## Mannosyltransferase regulator 4 (MNN4) in Saccharomyces cerevisiae [P36044]

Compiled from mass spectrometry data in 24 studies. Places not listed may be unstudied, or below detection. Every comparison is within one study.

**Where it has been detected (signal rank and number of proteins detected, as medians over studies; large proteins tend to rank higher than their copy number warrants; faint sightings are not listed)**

cultured cells; no. 2000 of 3800 (16 studies, middle half 1500 to 2400)

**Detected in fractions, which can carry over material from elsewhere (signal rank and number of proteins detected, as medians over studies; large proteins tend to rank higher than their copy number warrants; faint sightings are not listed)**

cultured cells, ER membranes, Elo3 immunoisolation; no. 260 of 2100 (1 study)
cultured cells, ER membranes, Rtn1 immunoisolation; no. 280 of 2300 (1 study)
cultured cells, carbonate-washed membranes; no. 660 of 2900 (1 study)

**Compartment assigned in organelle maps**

Golgi apparatus; yeast cells
golgi apparatus; yeast cells

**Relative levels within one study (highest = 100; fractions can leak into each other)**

fractions of cultured cells: carbonate-washed membranes 100, ER membranes, Rtn1 immunoisolation 57, crude membranes 44, whole 18

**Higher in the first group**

wild-type Saccharomyces cerevisiae cells grown in SCD medium | tunicamycin (4 h) vs untreated | quantified only in WT tunicamycin 4 h (n=4)
wild-type Saccharomyces cerevisiae cells grown in SCD medium | tunicamycin (4 h) vs untreated, in rpn4 deletion cells | quantified only in rpn4 tunicamycin 4 h (n=4)
Saccharomyces cerevisiae chemostat cultures at dilution rate 0.2 per hour | nitrogen limitation (C/N 30) vs carbon limitation | 1.7× (n=2)
Saccharomyces cerevisiae chemostat cultures at dilution rate 0.2 per hour | nitrogen limitation (C/N 50) vs carbon limitation | 2× (n=2)
Saccharomyces cerevisiae anchor-away strain cells | 42 °C for 30 min vs 25 °C, control strain | 1.6× (n=3)
Saccharomyces cerevisiae BY4741 rrp6 deletion cells vs Saccharomyces cerevisiae BY4741 wild-type cells | rrp6 deletion vs wild type, both naive | 1.6× (n=4)
clarified lysate of Saccharomyces cerevisiae BY4742 cells from log-phase culture | desiccated and rehydrated soluble fraction vs total lysate | 2× (n=3)
whole-cell homogenate of Saccharomyces cerevisiae (strain SSY122) cells grown in SCD medium | 2 ug/ml tunicamycin (3 h) vs untreated | quantified only in tunicamycin (n=3)

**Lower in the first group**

Saccharomyces cerevisiae W303-derived yeast cells | atg13 pho81 double deletion vs wild type, both under nitrogen starvation | quantified only in WT N-starved (n=3)
whole cells of Saccharomyces cerevisiae strain BY4741 | oleate vs glucose as carbon source | 1.8× (n=4)

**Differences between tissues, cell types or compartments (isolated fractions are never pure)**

Saccharomyces cerevisiae cells expressing Elo3 bait grown in SCD complete medium | Elo3-isolated ER membranes vs whole cell lysate | 14× higher (n=3)
Saccharomyces cerevisiae cells expressing Rtn1 bait grown in SCD complete medium | Rtn1-isolated ER membranes vs whole cell lysate | 13× higher (n=3)